LOC_Os03g13380 – Transmembrane 9 superfamily member in Oryza sativa

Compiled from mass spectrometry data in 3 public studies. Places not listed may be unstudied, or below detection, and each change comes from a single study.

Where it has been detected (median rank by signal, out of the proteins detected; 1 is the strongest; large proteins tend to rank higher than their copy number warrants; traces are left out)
leaf (Oryza sativa with Magnaporthe oryzae) | #660 of 2300 (1 study)
shoot | #1300 of 4300 (1 study)
shoot (Oryza sativa with Rhizoctonia solani) | #1300 of 4300 (1 study)
leaf | #1600 of 4500 (2 studies, 500 to 2700)